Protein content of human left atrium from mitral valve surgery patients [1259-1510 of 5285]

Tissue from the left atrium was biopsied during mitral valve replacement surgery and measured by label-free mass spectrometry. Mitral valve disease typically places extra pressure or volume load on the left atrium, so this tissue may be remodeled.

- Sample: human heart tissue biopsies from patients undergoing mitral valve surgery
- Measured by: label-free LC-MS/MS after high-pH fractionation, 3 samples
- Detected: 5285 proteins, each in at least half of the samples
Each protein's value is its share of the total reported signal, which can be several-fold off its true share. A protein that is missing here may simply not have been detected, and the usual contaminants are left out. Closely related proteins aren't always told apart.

- ADHFE1 [65 ppm]
- NPLOC4 [65 ppm]
- TOM1 [65 ppm]
- COX6A1 [65 ppm]
- RPL23A [65 ppm]
- TPSB2/TPSAB1 [65 ppm]
- COPS5 [65 ppm]
- NEK7 [65 ppm]
- PEA15 [64 ppm]
- RPL10 [64 ppm]
- CROCC [64 ppm]
- TRIM28 [64 ppm]
- COL15A1 [64 ppm]
- SUGT1 [64 ppm]
- GPS1 [64 ppm]
- HARS2 [64 ppm]
- BCO2 [64 ppm]
- NAGK [63 ppm]
- RABGAP1L [63 ppm]
- BPHL [63 ppm]
- APOBEC2 [63 ppm]
- DKK3 [63 ppm]
- UFL1 [63 ppm]
- TPR [63 ppm]
- ADH1C [63 ppm]
- OGDHL [63 ppm]
- CD9 [62 ppm]
- PTGIS [62 ppm]
- GLG1 [62 ppm]
- SH3KBP1 [62 ppm]
- IPO5 [62 ppm]
- RPL29 [62 ppm]
- PDP1 [62 ppm]
- PTBP1 [62 ppm]
- SFRP1 [62 ppm]
- NSF [62 ppm]
- SERPINA4 [61 ppm]
- HNRNPUL2 [61 ppm]
- RPL17 [61 ppm]
- RPS16 [61 ppm]
- PALMD [61 ppm]
- KLC1 [61 ppm]
- CHCHD2 [61 ppm]
- LACTB2 [61 ppm]
- PCBD2 [61 ppm]
- NANS [61 ppm]
- RPL18A [61 ppm]
- DHX9 [61 ppm]
- PCOLCE [61 ppm]
- PGM2 [60 ppm]
- RAD23A [60 ppm]
- RPL35A [60 ppm]
- TANGO2 [60 ppm]
- SNX6 [60 ppm]
- NIPSNAP1 [60 ppm]
- CFHR1 [60 ppm]
- NUCB2 [60 ppm]
- CFD [60 ppm]
- MIX23 [60 ppm]
- GNA11 [60 ppm]
- PDCD5 [60 ppm]
- ASPH [59 ppm]
- CUL4A [59 ppm]
- TRIM55 [59 ppm]
- DDX17 [59 ppm]
- APEX1 [59 ppm]
- NDUFA3 [59 ppm]
- PHGDH [59 ppm]
- HHATL [59 ppm]
- SVIL [59 ppm]
- CORO1B [59 ppm]
- ABAT [59 ppm]
- ATOX1 [59 ppm]
- PFDN5 [58 ppm]
- DYNC1LI2 [58 ppm]
- SIRT3 [58 ppm]
- COPS6 [58 ppm]
- PIN1 [58 ppm]
- ARL3 [58 ppm]
- KHDRBS1 [58 ppm]
- MRPS9 [58 ppm]
- NUCKS1 [58 ppm]
- COX7A2L [58 ppm]
- STK38L [58 ppm]
- PDK2 [58 ppm]
- PTCD3 [58 ppm]
- AEBP1 [57 ppm]
- G6PD [57 ppm]
- DDAH1 [57 ppm]
- CMC1 [57 ppm]
- GALM [57 ppm]
- SMS [57 ppm]
- PPM1A [57 ppm]
- EIF1 [57 ppm]
- EIF4A1 [57 ppm]
- DBNL [57 ppm]
- TIMM9 [57 ppm]
- TRMT10C [57 ppm]
- EMILIN1 [57 ppm]
- ECM1 [57 ppm]
- OLFML3 [57 ppm]
- DHRS4 [57 ppm]
- UACA [57 ppm]
- SGCE [57 ppm]
- EIF4G2 [57 ppm]
- RPS14 [56 ppm]
- UCHL3 [56 ppm]
- DDX19A [56 ppm]
- ETHE1 [56 ppm]
- MTUS1 [56 ppm]
- MSRA [56 ppm]
- IDE [56 ppm]
- COPS3 [56 ppm]
- QPRT [56 ppm]
- SFXN3 [56 ppm]
- SLC27A6 [56 ppm]
- CMA1 [56 ppm]
- DYNLRB1 [56 ppm]
- BAG2 [56 ppm]
- ALDH1L1 [56 ppm]
- RPS6 [56 ppm]
- ACAN [56 ppm]
- MFAP2 [55 ppm]
- RPL32 [55 ppm]
- CLIC5 [55 ppm]
- SPG7 [55 ppm]
- LYRM7 [55 ppm]
- GATC [54 ppm]
- DHTKD1 [54 ppm]
- RPL28 [54 ppm]
- HSPA12A [54 ppm]
- HMGB2 [54 ppm]
- FKBP2 [54 ppm]
- GRB2 [54 ppm]
- PFKFB2 [54 ppm]
- PPIL1 [54 ppm]
- WFS1 [54 ppm]
- LANCL1 [54 ppm]
- MICOS10 [54 ppm]
- H2BC3/H2BC17/H2BC21/… [54 ppm]
- CKMT1A [54 ppm]
- EIF5 [53 ppm]
- PUDP [53 ppm]
- SNCA [53 ppm]
- TOMM20 [53 ppm]
- AKR1C3 [53 ppm]
- PRKAR2B [53 ppm]
- MYH14 [53 ppm]
- DNAJA4 [53 ppm]
- VARS1 [53 ppm]
- EIF3C/EIF3CL [53 ppm]
- OLFML1 [53 ppm]
- MGLL [53 ppm]
- SLC27A1 [53 ppm]
- NT5C [53 ppm]
- BDH2 [53 ppm]
- UBA6 [53 ppm]
- PRXL2A [53 ppm]
- EPS15L1 [52 ppm]
- ITGB1BP2 [52 ppm]
- BPGM [52 ppm]
- PROS1 [52 ppm]
- MCEE [52 ppm]
- AASS [52 ppm]
- RPS17 [52 ppm]
- PFDN1 [52 ppm]
- HNRNPDL [52 ppm]
- ASMTL [52 ppm]
- PFDN6 [52 ppm]
- C1S [52 ppm]
- SACS [52 ppm]
- SULT1A3/SULT1A4 [52 ppm]
- ABHD14B [51 ppm]
- SCRN1 [51 ppm]
- LCP1 [51 ppm]
- UBXN1 [51 ppm]
- LHPP [51 ppm]
- LARS2 [51 ppm]
- FARSA [51 ppm]
- MRPS7 [51 ppm]
- CSE1L [51 ppm]
- FKBP4 [51 ppm]
- SMG1 [51 ppm, found in 2 of 3]
- TXN2 [51 ppm]
- PRMT1 [51 ppm]
- GNG5 [51 ppm]
- PLGRKT [51 ppm]
- ENAH [51 ppm]
- RPL9 [50 ppm]
- RPL31 [50 ppm]
- IARS1 [50 ppm]
- PC [50 ppm]
- EDF1 [50 ppm]
- MAP2K2 [50 ppm]
- TYMP [50 ppm]
- SEPTIN10 [50 ppm]
- MTARC2 [50 ppm]
- RAB18 [49 ppm]
- PROX1 [49 ppm]
- PLAA [49 ppm]
- CTNND1 [49 ppm]
- UQCR10 [49 ppm]
- STMN2 [49 ppm]
- PPP1R13L [49 ppm]
- CKAP5 [49 ppm]
- SUB1 [49 ppm]
- MAT2B [49 ppm]
- ABCE1 [49 ppm]
- RPS10-NUDT3 [48 ppm]
- ARPC5 [48 ppm]
- CTBP1 [48 ppm]
- GET3 [48 ppm]
- PICALM [48 ppm]
- CUL1 [48 ppm]
- APPL1 [48 ppm]
- UBE2M [48 ppm]
- YBX3 [48 ppm]
- TNXB [48 ppm]
- NDRG1 [48 ppm]
- PTGR3 [48 ppm]
- SNRPD1 [48 ppm]
- CES2 [48 ppm]
- TES [48 ppm]
- MTIF2 [48 ppm]
- RPS13 [48 ppm]
- TARS1 [47 ppm]
- SPATA20 [47 ppm]
- MRPS27 [47 ppm]
- RPL22 [47 ppm]
- PFDN2 [47 ppm]
- ARHGAP35 [47 ppm]
- MRPS31 [47 ppm]
- RPS28 [47 ppm]
- COL1A1 [47 ppm]
- RPS15A [47 ppm]
- MSRB3 [47 ppm]
- TRIM54 [47 ppm]
- HSPB8 [47 ppm]
- ISCU [47 ppm]
- GAA [47 ppm]
- NAE1 [47 ppm]
- TATDN1 [47 ppm]
- TMED7 [47 ppm]
- MECP2 [47 ppm]
- SNX5 [47 ppm]
- PDK1 [47 ppm]
- PON1 [47 ppm]
- FN3K [46 ppm]
- MYO18B [46 ppm]
- MRPS23 [46 ppm]
- RALA [46 ppm]
- TNPO1 [46 ppm]